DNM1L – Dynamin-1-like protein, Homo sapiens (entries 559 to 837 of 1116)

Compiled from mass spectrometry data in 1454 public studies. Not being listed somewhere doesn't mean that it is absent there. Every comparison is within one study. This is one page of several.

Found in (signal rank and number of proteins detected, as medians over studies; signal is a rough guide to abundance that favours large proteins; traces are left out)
* high-grade glioma [#930 of 3500 (2 studies, 830 to 1000)]
* QH cells [#940 of 3500 (1 study)]
* colorectal adenoma [#1100 of 5200 (2 studies, 1100 to 1200)]
* colon mucosa [#970 of 3700 (4 studies, 830 to 1200)]
* HCA2 fibroblasts [#700 of 2000 (1 study)]
* HT-1080 cells [#1100 of 4600 (4 studies, 630 to 1400)]
* Hs 766T cells [#790 of 2400 (2 studies, 780 to 790)]
* C1R cells [#760 of 2200 (1 study)]
* intermediate monocytes [#1000 of 4100 (1 study)]
* nasal epithelium ALI culture (Homo sapiens with Severe acute respiratory syndrome coronavirus 2) [#1100 of 4300 (1 study)]
* skeletal muscle [#740 of 2100 (17 studies, middle half 690 to 930)]
* bone marrow [#1000 of 3800 (2 studies, 870 to 1100)]
* diffuse intrinsic pontine glioma cells [#830 of 2600 (1 study)]
* U251 cells [#1200 of 5400 (3 studies, 960 to 1900)]
* medulla oblongata [#880 of 2900 (1 study)]
* ChiPS4 cells [#1000 of 3900 (1 study)]
* leukocytes [#480 of 880 (1 study)]
* trigeminal ganglion [#790 of 2300 (1 study)]
* B-ALL cells [#700 of 1800 (1 study)]
* CD4+CCR6+ T cells [#1200 of 5000 (1 study)]
* SK-MEL-239 cells [#1100 of 4700 (1 study)]
* HepG2 cells [#1300 of 6200 (19 studies, middle half 1200 to 1900)]
* HGEK-16 gingival keratinocytes [#920 of 3100 (1 study)]
* P12-ICHIKAWA cells [#960 of 3300 (1 study)]
* tumor-associated macrophages [#1100 of 4700 (2 studies, 700 to 1600)]
* pelvis [#1200 of 5400 (1 study)]
* metastatic tumor [#760 of 2100 (1 study)]
* OVCAR-8 cells [#1300 of 6000 (3 studies, 620 to 1600)]
* H441 cells [#1500 of 7600 (3 studies, 1200 to 1900)]
* 3D bone model [#970 of 3300 (1 study)]
* C-33 A cells [#620 of 1400 (1 study)]
* MOLT-4 cells [#1300 of 5600 (2 studies, 1200 to 1300)]
* KARPAS-45 cells [#980 of 3400 (1 study)]
* lung [#1100 of 4000 (6 studies, 490 to 1800)]
* 451Lu cells [#1100 of 4000 (1 study)]
* HMC3 cells [#1500 of 8100 (2 studies, 780 to 2300)]
* meninges [#900 of 2800 (2 studies, 590 to 1200)]
* hTERT-BJ-5ta fibroblasts [#820 of 2300 (1 study)]
* nasal epithelium ALI culture [#1100 of 4300 (1 study)]
* pancreas [#1300 of 6200 (3 studies, 1100 to 1400)]
* skin [#1000 of 3400 (9 studies, middle half 920 to 1200)]
* trophectoderm stem cells [#940 of 3000 (1 study)]
* MDA-MB-436 cells [#700 of 1600 (1 study)]
* LUHMES cells [#1200 of 4700 (2 studies, 1000 to 1400)]
* prostate cancer cells [#1600 of 8400 (2 studies, 740 to 2400)]
* BLM cells [#1500 of 7700 (1 study)]
* HGEK-16 gingival keratinocytes (Homo sapiens with Aggregatibacter actinomycetemcomitans) [#1000 of 3300 (1 study)]
* Capan-2 cells [#860 of 2400 (3 studies, 770 to 950)]
* iPSC-derived astrocytes [#1400 of 6800 (4 studies, 820 to 1600)]
* BT12 cells [#850 of 2400 (1 study)]
* induced regulatory T cells [#1000 of 3500 (1 study)]
* pancreatic ductal adenocarcinoma xenograft (Homo sapiens with Mus musculus) [#930 of 2800 (1 study)]
* CCRF-CEM cells [#1100 of 3600 (1 study)]
* astrocytes (Homo sapiens with Severe acute respiratory syndrome coronavirus 2) [#1300 of 5600 (1 study)]
* myocardium [#940 of 2800 (1 study)]
* HGEK-16 gingival keratinocytes (Homo sapiens with Aggregatibacter aphrophilus with Aggregatibacter actinomycetemcomitans) [#1000 of 3300 (1 study)]
* memory T cells [#1300 of 5500 (1 study)]
* HPB-ALL cells [#1000 of 3200 (1 study)]
* BT40 cells [#1200 of 4600 (1 study)]
* BEAS-2B cells [#1300 of 5100 (2 studies, 860 to 1700)]
* pancreatic islets [#1200 of 4700 (3 studies, 750 to 2000)]
* SK-MEL-147 cells [#1600 of 8000 (1 study)]
* Flp-In T-REx 293 cells [#1600 of 8300 (1 study)]
* BeWo b30 cells [#1100 of 4000 (1 study)]
* ReN-derived astrocytes [#860 of 2300 (1 study)]
* colon [#1200 of 4300 (8 studies, middle half 1000 to 1400)]
* breast [#1200 of 4200 (4 studies, 960 to 1300)]
* synovial membrane [#1500 of 7000 (1 study)]
* breast cell lines [#870 of 2300 (1 study)]
* A549-ACE2 cells (Homo sapiens with Severe acute respiratory syndrome-related coronavirus) [#1400 of 5700 (1 study)]
* RPMI-8226 cells [#1300 of 4900 (3 studies, 650 to 1300)]
* pleura [#1300 of 5500 (1 study)]
* KGN cells [#1200 of 4100 (3 studies, 1000 to 1300)]
* fibroblasts (Homo sapiens with Human betaherpesvirus 5) [#1500 of 6900 (1 study)]
* bone marrow mesenchymal progenitor cells [#1100 of 3500 (1 study)]
* HepAD38 cells [#1200 of 4400 (1 study)]
* dermal fibroblasts [#1300 of 5300 (10 studies, middle half 870 to 1500)]
* Ramos cells [#1200 of 4500 (5 studies, 490 to 1400)]
* colorectal tumor [#1200 of 4000 (5 studies, 800 to 1400)]
* skeletal muscle fibers [#840 of 2200 (7 studies, 680 to 1400)]
* PEER cells [#1100 of 3400 (1 study)]
* LS174T cells [#1300 of 4700 (2 studies, 1100 to 1400)]
* H292 cells [#750 of 1700 (1 study)]
* skull bone marrow [#1200 of 4300 (1 study)]
* bone marrow reticulocytes [#760 of 1700 (1 study)]
* esophagus [#1100 of 3400 (5 studies, 880 to 1700)]
* SiHa cells (Homo sapiens with Human papillomavirus type 16) [#1200 of 3900 (1 study)]
* metastatic pancreatic ductal adenocarcinoma tumor [#1500 of 7000 (1 study)]
* macrophages [#1100 of 3600 (2 studies, 810 to 1400)]
* patient-derived tumoroids [#1500 of 6600 (1 study)]
* A431 cells [#1500 of 6200 (4 studies, 920 to 1800)]
* PL45 cells [#940 of 2500 (1 study)]
* HCC1937 cells [#1200 of 4100 (1 study)]
* podocytes [#970 of 2700 (2 studies, 920 to 1000)]
* pancreatic tumor [#1300 of 5100 (4 studies, 1300 to 1400)]
* prostate [#1300 of 4700 (2 studies, 1100 to 1500)]
* MCF-7 cells [#1300 of 4600 (31 studies, middle half 880 to 1600)]
* H226 cells [#1100 of 3100 (1 study)]
* SK-HEP-1 cells [#1200 of 3600 (1 study)]
* HPAC cells [#940 of 2400 (3 studies, 900 to 1100)]
* naive T cells [#1400 of 5400 (1 study)]
* HCT-15 cells [#1500 of 5900 (2 studies, 940 to 2000)]
* iPSC-derived cardiomyocyte differentiation culture [#1300 of 4400 (1 study)]
* skin tumor [#1500 of 6500 (1 study)]
* MDA-MB-415 cells [#1200 of 4000 (1 study)]
* oral squamous cell carcinoma [#1300 of 4600 (1 study)]
* pancreatic stroma [#1400 of 5300 (1 study)]
* AMO-1 cells [#1400 of 5300 (1 study)]
* AC16 cells [#1600 of 6500 (2 studies, 1100 to 2000)]
* epithelial cells [#1000 of 2900 (1 study)]
* thyroid gland [#1300 of 4100 (2 studies, 1100 to 1400)]
* AML cells [#1500 of 5800 (4 studies, 1000 to 1900)]
* epidermis [#930 of 2300 (3 studies, 830 to 1100)]
* lung tumor [#1300 of 4700 (5 studies, 370 to 1900)]
* astrocytes (Homo sapiens with Human immunodeficiency virus 1 with Severe acute respiratory syndrome coronavirus 2) [#1500 of 5600 (1 study)]
* pancreatic tumor epithelium [#1100 of 3200 (1 study)]
* glomerulus [#850 of 1900 (3 studies, 480 to 2600)]
* HMEC-1 cells [#1100 of 3300 (1 study)]
* imBMEP-A cells [#1200 of 3500 (1 study)]
* CHP-212 cells [#860 of 1900 (1 study)]
* HPAF-II cells [#1000 of 2700 (3 studies, 800 to 1700)]
* teratoma [#1200 of 3400 (1 study)]
* bronchoalveolar lavage fluid [#1300 of 4600 (1 study)]
* differentiated neurons [#1100 of 3200 (1 study)]
* HPDE cells [#1000 of 2500 (1 study)]
* temporal artery [#1300 of 4200 (1 study)]
* uterosacral ligament [#600 of 870 (1 study)]
* SNU-387 cells [#1600 of 6300 (2 studies, 1300 to 1900)]
* neural stem cells [#1900 of 8400 (2 studies, 860 to 2900)]
* liver metastasis [#1700 of 7000 (1 study)]
* gastric tumor stroma [#800 of 1500 (1 study)]
* HSMM-C3 cells [#1300 of 4100 (1 study)]
* CD3+ T cells [#1100 of 3100 (1 study)]
* monocyte-derived dendritic cells [#950 of 2100 (1 study)]
* ileum [#1200 of 3500 (1 study)]
* HD-MB03 cells [#1400 of 4300 (2 studies)]
* adrenal medulla [#1000 of 2400 (1 study)]
* MD55A3 cells [#1800 of 7700 (1 study)]
* RERF-LC-KJ cells [#1200 of 3300 (1 study)]
* right atrial appendage [#1300 of 3900 (1 study)]
* patient-derived glioblastoma cells [#1400 of 4100 (1 study)]
* CD8+ T cells [#980 of 2100 (2 studies, 930 to 1000)]
* dermis [#1100 of 2500 (2 studies, 1000 to 1100)]
* conventional CD4+ T cells [#1200 of 3000 (1 study)]
* primary hepatocytes [#1600 of 5400 (2 studies)]
* blood neutrophils [#1300 of 3900 (8 studies, middle half 1200 to 1400)]
* BxPC-3 cells [#1000 of 2400 (1 study)]
* EBC-1 cells [#1500 of 5000 (2 studies, 1100 to 1900)]
* adrenal gland [#1700 of 6300 (3 studies, 880 to 2400)]
* CD4+ CAR-T cells [#1500 of 5100 (1 study)]
* monocyte-derived macrophages [#1300 of 3900 (10 studies, middle half 980 to 1600)]
* Huh7 xenograft tumor (Homo sapiens with Mus musculus) [#1400 of 4400 (1 study)]
* pancreatic ductal adenocarcinoma cells [#820 of 1400 (1 study)]
* jejunal enterocytes [#1700 of 6200 (1 study)]
* SUP-T1 cells [#1100 of 2700 (2 studies, 930 to 1300)]
* transplanted colon organoids [#1500 of 4700 (1 study)]
* skull [#1400 of 4200 (2 studies, 1300 to 1500)]
* skin mast cells [#1200 of 2900 (1 study)]
* adipose-derived stem cells [#1200 of 3100 (1 study)]
* subcutaneous adipose tissue [#1400 of 3900 (3 studies, 480 to 2000)]
* H1944 cells [#1100 of 2700 (1 study)]
* adipose tissue mast cells [#1200 of 3000 (1 study)]
* OE33 cells [#1500 of 4600 (2 studies, 1400 to 1700)]
* RH36 cells [#1500 of 4300 (1 study)]
* IMR-90 cells [#1900 of 7500 (1 study)]
* T cells [#1400 of 3900 (6 studies, 880 to 2000)]
* exocrine pancreas [#1700 of 5800 (2 studies, 1500 to 1900)]
* sperm [#1600 of 5000 (5 studies, 830 to 2600)]
* PC-3 and PC-3M cells [#1100 of 2600 (1 study)]
* blood [#1300 of 3400 (1 study)]
* anterior lens capsule [#1700 of 5500 (1 study)]
* neural stem cell spheroids [#1200 of 2600 (1 study)]
* CD8+ T cell clones [#1200 of 2800 (1 study)]
* neutrophils [#1200 of 2900 (5 studies, 740 to 1800)]
* regulatory T cells [#1300 of 3100 (1 study)]
* colon organoids [#1300 of 3300 (3 studies, 670 to 1400)]
* pluripotent stem cells [#1700 of 5600 (1 study)]
* mural thrombus [#960 of 1700 (1 study)]
* 786-O cells [#1000 of 1900 (2 studies, 750 to 1300)]
* esophageal epithelium [#1200 of 2500 (1 study)]
* thoracic aorta [#1900 of 6800 (1 study)]
* intrahepatic cholangiocarcinoma cell lines [#1200 of 2700 (1 study)]
* liver [#1600 of 4700 (19 studies, middle half 1400 to 2500)]
* OMM2.5 cells [#1300 of 3400 (1 study)]
* brainstem organoids [#1300 of 3000 (1 study)]
* endometrium [#1500 of 4000 (1 study)]
* carotid atherosclerotic plaque [#1300 of 3000 (2 studies, 990 to 1600)]
* prostate tumor xenograft [#910 of 1500 (1 study)]
* jejunal mucosa [#1900 of 6400 (1 study)]
* HK-2 cells [#1600 of 4600 (2 studies, 1100 to 2100)]
* ovary [#1400 of 3600 (2 studies, 1200 to 1600)]
* sonicate fluid [#1300 of 2700 (1 study)]
* HFF cells infected with parasites (Toxoplasma gondii with Homo sapiens) [#1500 of 4000 (1 study)]
* circulating osteoprogenitor cells [#1300 of 2900 (1 study)]
* blood serum [#880 of 1300 (1 study)]
* intervertebral disc [#900 of 1400 (1 study)]
* gingival crevicular fluid (Homo sapiens with microbial community) [#1200 of 2500 (1 study)]
* differentiated SH-SY5Y cells [#890 of 1300 (1 study)]
* kidney [#1400 of 3400 (6 studies, 530 to 1700)]
* cytotrophoblast progenitor cells [#1300 of 2900 (1 study)]
* SU-DIPGXIII cells [#1300 of 2600 (1 study)]
* gastric tumor tissue immune cells [#1000 of 1600 (1 study)]
* tumor interstitial fluid [#1200 of 2200 (1 study)]
* VL-17A cells [#2000 of 6100 (1 study)]
* LGG275 astrocytoma cells [#1800 of 5300 (1 study)]
* proximal tubular epithelial cells [#2000 of 6400 (1 study)]
* jejunal enteroids [#2100 of 6700 (1 study)]
* kidney organoids [#1600 of 3800 (2 studies, 1400 to 1800)]
* mammary xenograft tumor (Homo sapiens with Mus musculus) [#2300 of 8100 (1 study)]
* H1975 cells [#1400 of 3000 (1 study)]
* CD8+ CAR-T cells [#2100 of 6400 (1 study)]
* seminal vesicle [#1100 of 1800 (1 study)]
* meningioma [#1200 of 2100 (1 study)]
* aortic valve [#1600 of 3800 (1 study)]
* amnion [#1200 of 2100 (1 study)]
* SF188 cells [#1400 of 2800 (1 study)]
* pancreatic cancer cell lines [#1600 of 3500 (1 study)]
* OV231 cells [#2200 of 7200 (1 study)]
* ascending colon [#1300 of 2300 (1 study)]
* HSC-6 cells [#1500 of 3200 (1 study)]
* visceral adipose tissue [#1300 of 2400 (2 studies, 1200 to 1400)]
* intestinal organoid monolayers (Homo sapiens with microbial community) [#2100 of 6300 (1 study)]
* infrarenal aorta [#1300 of 2300 (1 study)]
* muscle-tendon tissue [#1500 of 3000 (1 study)]
* IMR-32 cells [#1500 of 3200 (1 study)]
* placental villi (Homo sapiens with Zika virus) [#1500 of 3200 (1 study)]
* prostate cancer organoids [#2300 of 7100 (1 study)]
* chronic lymphocytic leukemia cells [#1700 of 3800 (3 studies, 580 to 1800)]
* hepatocytes [#1700 of 4100 (7 studies, 1300 to 2100)]
* tonsil [#1900 of 5000 (1 study)]
* head and neck squamous cell carcinoma tumor [#2600 of 9200 (1 study)]
* mitral valve [#1500 of 3000 (1 study)]
* LNCaP-abl cells [#1200 of 1900 (1 study)]
* pancreatic tumor stroma [#1200 of 1900 (1 study)]
* frontal lobe [#1500 of 3000 (1 study)]
* WI-38 cells [#1400 of 2500 (1 study)]
* rectal cancer [#1800 of 4000 (1 study)]
* HBLAK cells [#1400 of 2400 (1 study)]
* placental villi [#1700 of 3200 (1 study)]
* HepaRG cells [#1400 of 2300 (2 studies, 1200 to 1700)]
* umbilical cord blood [#1400 of 2200 (1 study)]
* hepatocyte spheroids [#1700 of 3200 (3 studies, 1400 to 2200)]
* melanoma tumor [#1600 of 2700 (1 study)]
* placenta [#1500 of 2500 (1 study)]
* stratum corneum [#1800 of 3500 (1 study)]
* CuFi-5 cells [#1900 of 3700 (1 study)]
* femoral artery [#1900 of 3600 (1 study)]
* intestine [#1600 of 2600 (1 study)]
* carotid artery [#1500 of 2200 (1 study)]
* mature monocyte-derived dendritic cells (Homo sapiens with human herpesvirus 1) [#1900 of 3800 (1 study)]
* PANC-1 and stellate cell co-culture [#1500 of 2200 (1 study)]
* anus [#1600 of 2600 (1 study)]
* mature monocyte-derived dendritic cells (Homo sapiens with human herpesvirus 2) [#2000 of 3800 (1 study)]
* exocrine pancreas parenchyma [#1600 of 2500 (1 study)]
* olfactory mucosa [#1900 of 3300 (1 study)]
* monocyte-derived mature dendritic cells (Homo sapiens with Human alphaherpesvirus 2) [#2100 of 3900 (1 study)]
* mature monocyte-derived dendritic cells [#2100 of 3800 (1 study)]
* PEO1 cells [#2700 of 6300 (1 study)]
* N/TERT-1 keratinocytes [#2800 of 6900 (1 study)]
* induced hepatocytes [#2600 of 5900 (1 study)]
* sputum [#1700 of 2600 (1 study)]
* fibroblastic foci [#1800 of 2700 (1 study)]
* monocyte-derived mature dendritic cells (Homo sapiens with Human alphaherpesvirus 1) [#2100 of 3900 (1 study)]
* monocyte-derived mature dendritic cells [#2100 of 3900 (1 study)]
* nasal mucosa [#2200 of 4000 (1 study)]
* RMG-1 cells [#1700 of 2500 (1 study)]
* choroid plexus organoids [#2800 of 6300 (1 study)]
* perirhinal cortex [#2500 of 4900 (1 study)]
* SCC-25 cells [#2100 of 3300 (1 study)]
* entorhinal cortex [#2600 of 4800 (1 study)]
* bile duct [#2600 of 4600 (1 study)]
* C3A cells [#2300 of 3400 (1 study)]
* CA1 region of hippocampus [#3300 of 5300 (1 study)]

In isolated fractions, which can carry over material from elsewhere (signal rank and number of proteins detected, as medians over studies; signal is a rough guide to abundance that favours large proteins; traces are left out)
* pancreatic ductal adenocarcinoma cells, secretome [#54 of 3100 (1 study)]
* iPSC-derived cortical neurons, insoluble fraction [#140 of 3200 (1 study)]
* Huh7 cells, cytoplasm [#220 of 5700 (1 study)]
* angular gyrus, Sarkosyl-soluble fraction [#210 of 4000 (1 study)]
* fibroblasts, cytosol [#300 of 6100 (1 study)]
* fibroblasts, cytosol (Homo sapiens with Murine respirovirus) [#320 of 5900 (1 study)]